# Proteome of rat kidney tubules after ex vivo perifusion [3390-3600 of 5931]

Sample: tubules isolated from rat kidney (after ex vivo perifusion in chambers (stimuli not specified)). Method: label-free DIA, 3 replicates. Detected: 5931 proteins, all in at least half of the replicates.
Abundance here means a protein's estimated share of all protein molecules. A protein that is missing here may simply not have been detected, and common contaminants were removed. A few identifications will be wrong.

| gene name | protein | abundance (ppm) | detected in |
| --- | --- | --- | --- |
| Vps18 | Vacuolar protein sorting-associated protein 18 homolog | 5.5 | 3/3 |
| Apip | Methylthioribulose-1-phosphate dehydratase | 5.5 | 3/3 |
| Bnip3l | BCL2 interacting protein 3 like | 5.5 | 3/3 |
| Ugt2b7 | UDP-glucuronosyltransferase 2B7 | 5.5 | 3/3 |
| Pelp1 | Proline-, glutamic acid- and leucine-rich protein 1 | 5.5 | 3/3 |
| Rab4a | Ras-related protein Rab-4A | 5.5 | 3/3 |
| Coq8b | Atypical kinase COQ8B, mitochondrial | 5.5 | 3/3 |
| Bri3bp | Bri3 binding protein | 5.5 | 3/3 |
| Coa6 | Cytochrome c oxidase assembly factor 6 | 5.5 | 3/3 |
| Atg7 | Ubiquitin-like modifier-activating enzyme ATG7 | 5.5 | 3/3 |
| Supt5h | Transcription elongation factor SPT5 | 5.5 | 3/3 |
| Xab2 | Pre-mRNA-splicing factor SYF1 | 5.5 | 3/3 |
| Thap11 | THAP domain-containing protein 11 | 5.5 | 2/3 |
| Casp6 | Caspase-6 | 5.5 | 3/3 |
| Dusp23 | protein-tyrosine-phosphatase | 5.5 | 3/3 |
| Gsdmd | Gasdermin D | 5.5 | 3/3 |
| Cpd | Carboxypeptidase D | 5.5 | 3/3 |
| Faf1 | FAS-associated factor 1 | 5.4 | 3/3 |
| Ppp1r21 | Protein phosphatase 1 regulatory subunit 21 | 5.4 | 3/3 |
| Tdrp | Testis development-related protein | 5.4 | 3/3 |
| Nmrk1 | Nicotinamide riboside kinase 1 | 5.4 | 3/3 |
| Cdc16 | Cell division cycle 16 | 5.4 | 3/3 |
| Ik | Protein Red | 5.4 | 3/3 |
| Skic3 | SKI3 subunit of superkiller complex | 5.4 | 3/3 |
| S100g | Protein S100-G | 5.4 | 3/3 |
| Dnase1 | Deoxyribonuclease-1 | 5.4 | 3/3 |
| Wdr81 | WD repeat-containing protein 81 | 5.4 | 3/3 |
| Uchl5 | Ubiquitin carboxyl-terminal hydrolase | 5.4 | 3/3 |
| Fut11 | GDP-fucose protein O-fucosyltransferase 4 | 5.4 | 2/3 |
| Kbtbd11 | Kelch repeat and BTB domain containing 11 | 5.4 | 3/3 |
| Rab43 | Ras-related protein Rab-43 | 5.3 | 3/3 |
| Lipt1 | Lipoyltransferase 1 | 5.3 | 3/3 |
| Pkn2 | Serine/threonine-protein kinase N2 | 5.3 | 3/3 |
| Ddx51 | ATP-dependent RNA helicase | 5.3 | 2/3 |
| Ptpn23 | Tyrosine-protein phosphatase non-receptor type 23 | 5.3 | 3/3 |
| Ypel5 | Protein yippee-like | 5.3 | 3/3 |
| Gorasp1 | Golgi reassembly-stacking protein 1 | 5.3 | 3/3 |
| Txlna | Taxilin alpha | 5.3 | 3/3 |
| Stk38l | Serine/threonine kinase 38 like | 5.3 | 3/3 |
| Fcn1 | Ficolin-1 | 5.3 | 3/3 |
| Tsc22d1 | TSC22 domain family protein 1 | 5.3 | 3/3 |
| Rwdd4 | RWD domain-containing protein 4 | 5.3 | 3/3 |
| Nsun4 | 5-methylcytosine rRNA methyltransferase NSUN4 | 5.3 | 3/3 |
| Dcaf11 | DDB1- and CUL4-associated factor 11 | 5.3 | 3/3 |
| Ndufaf6 | NADH dehydrogenase (ubiquinone) complex I, assembly factor 6 | 5.3 | 3/3 |
| Idi1 | Isopentenyl-diphosphate Delta-isomerase 1 | 5.3 | 3/3 |
| Cog3 | Conserved oligomeric Golgi complex subunit 3 | 5.3 | 3/3 |
| Atp6ap1 | V-type proton ATPase subunit S1 | 5.3 | 3/3 |
| Ears2 | Nondiscriminating glutamyl-tRNA synthetase EARS2, mitochondrial | 5.3 | 3/3 |
| Mrto4 | Ribosome assembly factor mrt4 | 5.3 | 3/3 |
| Cryzl1 | Crystallin zeta like 1 | 5.3 | 3/3 |
| Slc38a10 | Solute carrier family 38 member 10 | 5.2 | 3/3 |
| Mroh1 | Maestro heat-like repeat family member 1 | 5.2 | 3/3 |
| Ranbp2 | RAN binding protein 2 | 5.2 | 3/3 |
| Plxdc2 | Plexin domain containing 2 | 5.2 | 3/3 |
| Ighm | Immunoglobulin heavy constant epsilon | 5.2 | 3/3 |
| Nub1 | Negative regulator of ubiquitin-like proteins 1 | 5.2 | 3/3 |
| Tbk1 | TANK-binding kinase 1 | 5.2 | 3/3 |
| Arhgef16 | LOC687105 protein | 5.2 | 3/3 |
| Slc30a7 | Zinc transporter 7 | 5.2 | 3/3 |
| Ppm1b | Protein phosphatase 1B | 5.2 | 3/3 |
| Zdhhc13 | Palmitoyltransferase | 5.2 | 3/3 |
| Slmap | Sarcolemmal membrane-associated protein | 5.2 | 3/3 |
| Erlec1 | Endoplasmic reticulum lectin | 5.1 | 3/3 |
| Dgat1 | Diacylglycerol O-acyltransferase 1 | 5.1 | 3/3 |
| Marcksl1 | MARCKS-related protein | 5.1 | 3/3 |
| Tmem135 | Transmembrane protein 135 | 5.1 | 3/3 |
| Chm | Rab proteins geranylgeranyltransferase component A 1 | 5.1 | 3/3 |
| Ttyh3 | Protein tweety homolog | 5.1 | 3/3 |
| Sel1l | Protein sel-1 homolog 1 | 5.1 | 3/3 |
| Ikbkb | Inhibitor of nuclear factor kappa-B kinase subunit beta | 5.1 | 3/3 |
| Ahcyl1 | S-adenosylhomocysteine hydrolase-like protein 1 | 5.1 | 3/3 |
| Bub3 | Mitotic checkpoint protein BUB3 | 5.1 | 3/3 |
| Cpne7 | Copine-7 | 5.1 | 3/3 |
| Ptpn1 | Tyrosine-protein phosphatase non-receptor type 1 | 5.1 | 3/3 |
| Ptp4a2 | Protein tyrosine phosphatase type IVA 2 | 5.1 | 3/3 |
| Stxbp5 | Syntaxin-binding protein 5 | 5.1 | 3/3 |
| Fcrl1 | Fc receptor-like 1 | 5.1 | 3/3 |
| Bax | Apoptosis regulator BAX | 5.1 | 3/3 |
| Mettl9 | Methyltransferase like 9 | 5.1 | 3/3 |
| Ublcp1 | Ubiquitin-like domain-containing CTD phosphatase 1 | 5 | 3/3 |
| Gca | Grancalcin | 5 | 3/3 |
| Dmxl2 | Dmx-like 2 | 5 | 3/3 |
| Thtpa | Thiamine-triphosphatase | 5 | 3/3 |
| Fdft1 | Squalene synthase | 5 | 3/3 |
| Ptpn12 | Tyrosine-protein phosphatase non-receptor type 12 | 5 | 3/3 |
| Tcaf2c | TRPM8 channel associated factor 2C | 5 | 3/3 |
| Abhd1 | Protein ABHD1 | 5 | 3/3 |
| Wwox | WW domain-containing oxidoreductase | 5 | 3/3 |
| Uba5 | Ubiquitin-like modifier-activating enzyme 5 | 5 | 3/3 |
| Mad1l1 | Mitotic arrest deficient 1 like 1 | 5 | 3/3 |
| Sqstm1 | Sequestosome-1 | 5 | 3/3 |
| Borcs5 | BLOC-1-related complex subunit 5 | 5 | 3/3 |
| Aqr | RNA helicase aquarius | 5 | 3/3 |
| Sirpa | Tyrosine-protein phosphatase non-receptor type substrate 1 | 5 | 3/3 |
| Cnbp | CCHC-type zinc finger nucleic acid binding protein | 5 | 3/3 |
| Sepsecs | O-phosphoseryl-tRNA(Sec) selenium transferase | 5 | 3/3 |
| Ago2 | Protein argonaute-2 | 5 | 3/3 |
| Setd3 | Actin-histidine N-methyltransferase | 5 | 3/3 |
| Nudcd3 | NudC domain containing 3 | 5 | 3/3 |
| Cbx3 | Chromo domain-containing protein | 5 | 3/3 |
| Ssrp1 | FACT complex subunit SSRP1 | 5 | 3/3 |
| Mfsd10 | Major facilitator superfamily domain containing 10 | 5 | 3/3 |
| Lgals5 | Galectin-5 | 4.9 | 3/3 |
| Dhrs3 | Dehydrogenase/reductase (SDR family) member 3 | 4.9 | 3/3 |
| Pgs1 | CDP-diacylglycerol--glycerol-3-phosphate 3-phosphatidyltransferase | 4.9 | 3/3 |
| Phrf1 | PHD and RING finger domain-containing protein 1 | 4.9 | 3/3 |
| Nubp1 | Cytosolic Fe-S cluster assembly factor NUBP1 | 4.9 | 3/3 |
| Dbn1 | Drebrin | 4.9 | 3/3 |
| Rab12 | Ras-related protein Rab-12 | 4.9 | 3/3 |
| Rad21 | RAD21 cohesin complex component | 4.9 | 3/3 |
| Pex19 | Peroxisomal biogenesis factor 19 | 4.9 | 3/3 |
| Abca2 | ATP-binding cassette sub-family A member 2 | 4.9 | 3/3 |
| Deptor | DEP domain containing MTOR-interacting protein | 4.9 | 3/3 |
| Alkbh5 | RNA demethylase ALKBH5 | 4.9 | 2/3 |
| Arhgef1 | Rho guanine nucleotide exchange factor 1 | 4.9 | 3/3 |
| Sec14l1 | SEC14-like lipid binding 1 | 4.9 | 3/3 |
| Pde8a | Phosphodiesterase | 4.9 | 3/3 |
| Slc25a46 | Mitochondrial outer membrane protein SLC25A46 | 4.9 | 3/3 |
| Xrcc5 | X-ray repair cross-complementing protein 5 | 4.9 | 3/3 |
| Clic2 | Chloride intracellular channel protein 2 | 4.9 | 3/3 |
| Abca3 | Phospholipid-transporting ATPase ABCA3 | 4.8 | 3/3 |
| Man1a2 | alpha-1,2-Mannosidase | 4.8 | 3/3 |
| Mtmr12 | Myotubularin-related protein 12 | 4.8 | 3/3 |
| Etnppl | Ethanolamine-phosphate phospho-lyase | 4.8 | 3/3 |
| Elmo3 | Engulfment and cell motility protein 3 | 4.8 | 3/3 |
| Thsd7a | Thrombospondin type 1 domain containing 7A | 4.8 | 3/3 |
| Poldip3 | DNA polymerase delta interacting protein 3 | 4.8 | 3/3 |
| Tsc22d4 | TSC22 domain family protein 4 | 4.8 | 3/3 |
| Lcp1 | Lymphocyte cytosolic protein 1 | 4.8 | 3/3 |
| Cgn | Cingulin | 4.8 | 3/3 |
| Immp1l | Mitochondrial inner membrane protease subunit | 4.8 | 3/3 |
| Adam17 | Disintegrin and metalloproteinase domain-containing protein 17 | 4.8 | 3/3 |
| Capg | Macrophage-capping protein | 4.8 | 3/3 |
| Mob4 | MOB-like protein phocein | 4.8 | 3/3 |
| Zbtb20 | Zinc finger and BTB domain containing 20 | 4.8 | 3/3 |
| Sec24d | SEC24 homolog D, COPII coat complex component | 4.8 | 3/3 |
| Hmgn2 | Non-histone chromosomal protein HMG-17 | 4.8 | 3/3 |
| Ctps2 | CTP synthase 2 | 4.8 | 3/3 |
| Sun1 | Sad1 and UNC84 domain containing 1 | 4.7 | 3/3 |
| Dffa | DNA fragmentation factor subunit alpha | 4.7 | 3/3 |
| Fads2 | Acyl-CoA 6-desaturase | 4.7 | 3/3 |
| Elmo2 | Engulfment and cell motility 2 | 4.7 | 3/3 |
| Dock5 | Dedicator of cytokinesis 5 | 4.7 | 3/3 |
| Gtpbp6 | GTP binding protein 6 (putative) | 4.7 | 3/3 |
| Nbas | NBAS subunit of NRZ tethering complex | 4.7 | 3/3 |
| Mcu | Calcium uniporter protein | 4.7 | 3/3 |
| Edc4 | Enhancer of mRNA-decapping protein 4 | 4.7 | 3/3 |
| Nsun2 | tRNA (cytosine(34)-C(5))-methyltransferase | 4.7 | 3/3 |
| Exog | Exo/endonuclease G | 4.7 | 3/3 |
| Mgat2 | Alpha-1,6-mannosyl-glycoprotein 2-beta-N-acetylglucosaminyltransferase | 4.7 | 3/3 |
| Farp2 | FERM, ARH/RhoGEF and pleckstrin domain protein 2 | 4.7 | 3/3 |
| Plekha5 | Pleckstrin homology domain containing A5 | 4.7 | 3/3 |
| Trip10 | Cdc42-interacting protein 4 | 4.7 | 3/3 |
| Map4k4 | non-specific serine/threonine protein kinase | 4.7 | 3/3 |
| Atg16l1 | Autophagy related 16-like 1 | 4.7 | 3/3 |
| Pisd | Phosphatidylserine decarboxylase proenzyme, mitochondrial | 4.7 | 3/3 |
| Zfp185 | Zinc finger protein 185 | 4.6 | 3/3 |
| Sh3tc1 | SH3 domain and tetratricopeptide repeats 1 | 4.6 | 3/3 |
| Gpam | Glycerol-3-phosphate acyltransferase 1, mitochondrial | 4.6 | 3/3 |
| Slco1a3 | Solute carrier organic anion transporter family member 1A3 | 4.6 | 3/3 |
| Trim3 | Tripartite motif-containing protein 3 | 4.6 | 3/3 |
| Sirt5 | NAD-dependent protein deacylase sirtuin-5, mitochondrial | 4.6 | 3/3 |
| Rock1 | Rho-associated protein kinase 1 | 4.6 | 3/3 |
| Dus2 | Dihydrouridine synthase 2 | 4.6 | 3/3 |
| Oga | Protein O-GlcNAcase | 4.6 | 3/3 |
| Nup98 | Nuclear pore complex protein Nup98-Nup96 | 4.6 | 3/3 |
| Pds5b | Sister chromatid cohesion protein PDS5 homolog B | 4.6 | 3/3 |
| Bcar1 | Breast cancer anti-estrogen resistance protein 1 | 4.6 | 3/3 |
| Herc4 | Probable E3 ubiquitin-protein ligase HERC4 | 4.6 | 3/3 |
| Acot4 | Acyl-CoA thioesterase 4 | 4.6 | 3/3 |
| Lsm14a | LSM14A mRNA processing body assembly factor | 4.6 | 3/3 |
| Pik3c3 | Phosphatidylinositol 3-kinase catalytic subunit type 3 | 4.6 | 3/3 |
| Ddn | Dendrin | 4.6 | 3/3 |
| Fmnl1 | Formin-like 1 | 4.6 | 3/3 |
| Ccdc91 | Coiled-coil domain-containing protein 91 | 4.6 | 3/3 |
| Cdk17 | Cyclin-dependent kinase 17 | 4.6 | 3/3 |
| Stam2 | Signal transducing adapter molecule 2 | 4.6 | 3/3 |
| Slc25a44 | Solute carrier family 25, member 44 | 4.6 | 3/3 |
| Cbr3 | Carbonyl reductase [NADPH] 3 | 4.5 | 3/3 |
| Nt5c | 5', 3'-nucleotidase, cytosolic | 4.5 | 3/3 |
| Gbp7 | Guanylate binding protein 7 | 4.5 | 3/3 |
| Prpf4 | Pre-mRNA processing factor 4 | 4.5 | 3/3 |
| Frg1 | FSHD region gene 1 | 4.5 | 3/3 |
| Gmpr2 | GMP reductase | 4.5 | 3/3 |
| Ngly1 | Peptide-N(4)-(N-acetyl-beta-glucosaminyl)asparagine amidase | 4.5 | 3/3 |
| Thoc6 | THO complex subunit 6 homolog | 4.5 | 3/3 |
| Acap2 | Arf-GAP with coiled-coil, ANK repeat and PH domain-containing protein 2 | 4.5 | 3/3 |
| Shroom4 | Shroom family member 4 | 4.5 | 3/3 |
| Fyco1 | FYVE and coiled-coil domain autophagy adaptor 1 | 4.5 | 3/3 |
| Rnmt | mRNA cap guanine-N(7) methyltransferase | 4.5 | 3/3 |
| Smdt1 | Essential MCU regulator, mitochondrial | 4.5 | 3/3 |
| Sipa1l3 | Signal-induced proliferation-associated 1 like 3 | 4.5 | 3/3 |
| Cherp | Calcium homeostasis endoplasmic reticulum protein | 4.5 | 3/3 |
| Timmdc1 | Complex I assembly factor TIMMDC1, mitochondrial | 4.5 | 3/3 |
| Mtmr2 | Phosphatidylinositol-3,5-bisphosphate 3-phosphatase MTMR2 | 4.5 | 3/3 |
| Syne3 | Spectrin repeat containing, nuclear envelope family member 3 | 4.5 | 3/3 |
| Polr2h | DNA-directed RNA polymerases I, II, and III subunit RPABC3 | 4.4 | 3/3 |
| Nup85 | Nuclear pore complex protein Nup85 | 4.4 | 3/3 |
| Cnot3 | CCR4-NOT transcription complex, subunit 3 | 4.4 | 3/3 |
| Ptpn9 | Tyrosine-protein phosphatase non-receptor type 9 | 4.4 | 3/3 |
| Snrpe | Small nuclear ribonucleoprotein E | 4.4 | 2/3 |
| U2surp | U2 snRNP-associated SURP domain containing | 4.4 | 3/3 |
| Gigyf2 | GRB10 interacting GYF protein 2 | 4.4 | 3/3 |
| Pdcd4 | Programmed cell death protein 4 | 4.4 | 3/3 |
| Rabgap1 | RAB GTPase activating protein 1 | 4.4 | 3/3 |
| Inpp5f | Inositol polyphosphate-5-phosphatase F | 4.4 | 3/3 |
| Tap1 | Antigen peptide transporter 1 | 4.4 | 3/3 |
| Tusc3 | Tumor suppressor candidate 3 | 4.4 | 2/3 |
| Aplp2 | Amyloid beta precursor like protein 2 | 4.4 | 3/3 |
| Slc28a1 | Sodium/nucleoside cotransporter 1 | 4.4 | 3/3 |